## PF3D7_0620100 – ATP synthase-associated protein, putative in Plasmodium falciparum

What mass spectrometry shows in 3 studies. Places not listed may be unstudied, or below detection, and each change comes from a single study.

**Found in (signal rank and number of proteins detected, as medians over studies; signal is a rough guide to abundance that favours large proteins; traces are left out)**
• gametocytes  no. 540 of 4300 (1 study)
• cultured cells  no. 860 of 4100 (1 study)
• cultured cells (Plasmodium falciparum with Homo sapiens)  no. 920 of 2500 (1 study)
• asexual blood stage (Plasmodium falciparum with Homo sapiens)  no. 3700 of 5900 (1 study)

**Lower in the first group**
• GD1 knockout vs wild type, day 5 [Plasmodium falciparum gametocytes in cultured human red blood cells]: 2x (n=5)